## KDEL (Lys-Asp-Glu-Leu) containing 2, isoform CRA_a (KDELC2) in Homo sapiens [A0A024R3C4]

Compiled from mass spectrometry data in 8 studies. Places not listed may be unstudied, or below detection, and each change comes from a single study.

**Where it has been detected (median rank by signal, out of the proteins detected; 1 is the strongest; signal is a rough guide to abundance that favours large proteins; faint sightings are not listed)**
- LM2 cells: rank 1000 of 7400 (1 study)
- iris: rank 940 of 2800 (1 study)
- coronary artery smooth muscle cells: rank 1100 of 3600 (2 studies, 1000 to 1200)
- brain microvascular endothelial cells: rank 1900 of 4400 (2 studies, 1700 to 2200)
- hTERT-BJ-5ta fibroblasts: rank 1500 of 2300 (1 study)

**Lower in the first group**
- day 59 duct-like organoids vs day 13 pancreatic progenitors [pancreatic cells differentiated in vitro from human embryonic stem cell line HUES8]: 1.4× (n=3)